## Danio rerio sorbs2b (sorbin and SH3 domain containing 2b) [ENSDARP00000082437]

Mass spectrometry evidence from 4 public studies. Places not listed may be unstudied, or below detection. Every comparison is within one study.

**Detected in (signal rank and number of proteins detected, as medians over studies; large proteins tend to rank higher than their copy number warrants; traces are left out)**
  atrium | rank 620 of 5300 (1 study)
  ventricle | rank 1300 of 5000 (1 study)
  liver | rank 1900 of 5200 (1 study)
  embryo | rank 3200 of 7700 (1 study)
  larval trunk | rank 4100 of 6800 (1 study)